**Zc3hav1l (Zinc finger CCCH-type antiviral protein 1-like), Mus musculus [Q8BFR1]**

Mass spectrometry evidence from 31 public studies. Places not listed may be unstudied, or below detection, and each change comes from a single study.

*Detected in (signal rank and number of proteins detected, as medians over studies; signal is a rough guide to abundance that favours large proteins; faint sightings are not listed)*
• embryonic cerebral cortex  #1400 of 5300 (1 study)
• embryo  #1400 of 5400 (2 studies, 33 to 2800)
• neocortex  #1500 of 5100 (1 study)
• somites  #2100 of 7500 (1 study)
• posterior presomitic mesoderm  #2100 of 7400 (1 study)
• anterior presomitic mesoderm  #2200 of 7500 (1 study)
• pancreatic islets  #2300 of 7000 (2 studies, 630 to 3900)
• embryo head  #2600 of 7400 (1 study)
• cardiac outflow tract  #2400 of 6200 (1 study)
• head  #2400 of 5800 (1 study)
• T cells  #2900 of 7400 (1 study)
• blood progenitor cells  #3300 of 8300 (1 study)
• preosteoclasts  #2700 of 5600 (1 study)
• pancreatic epithelial cells  #2700 of 5400 (1 study)
• retinal progenitor cells  #2600 of 4700 (1 study)
• B16-F10 cells  #3600 of 7400 (1 study)
• embryonic stem cells  #3700 of 6600 (8 studies, middle half 3200 to 4100)
• thoracic aorta  #4900 of 7900 (1 study)

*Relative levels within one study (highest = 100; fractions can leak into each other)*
• fractions of neural stem cells: cytosol 100, whole 65, nucleus 27

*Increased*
• 72 h vs 0 h — mouse embryonic stem cell-derived gastruloids — 1.6× (n=3)
• 96 h vs 0 h — mouse embryonic stem cell-derived gastruloids — 1.8× (n=3)
• 120 h vs 0 h — mouse embryonic stem cell-derived gastruloids — 3.4× (n=3)
• postnatal day 5 vs day 2 — oocytes isolated from mouse ovaries — 2.8× (n=6)
• postnatal day 15 vs day 10 — oocytes isolated from mouse ovaries — 2.7× (n=6)

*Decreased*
• 48 h of epiblast-like cell induction vs untreated — mouse embryonic stem cells (E14TG2a) differentiated towards epiblast-like cells — 1.6× (n=4)
• 6-AN/Cys@ZIF-8 (24 h) vs untreated — mouse Hepa1-6 hepatoma cells — 1.6× (n=4)
• 4 weeks vs 1 week of age — kidney of C57BL/6J mice — quantified only in 1 week (n=10)
• 14-week-old vs 4-week-old females — sciatic nerve of C57BL/6J mice — quantified only in female 4 wk (n=3)
• zygotene vs leptotene spermatocytes — sorted male germ cells from mouse testis — 2.3× (n=3)
• 4 weeks vs 1 week of age — spleen of C57BL/6J mice — quantified only in 1 week (n=10)

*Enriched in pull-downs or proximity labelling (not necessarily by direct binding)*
• HA-IKZF1 wild-type pull-down vs control cells pull-down — anti-HA pull-downs from mouse B3 pre-B cells — quantified only in IKZF1 wild type (n=3)

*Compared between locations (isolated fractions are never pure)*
• nucleus vs whole cell input — mouse neural stem cells — 2.4× lower (n=4)
• nucleus vs cytosol — mouse neural stem cells — 3.7× lower (n=4)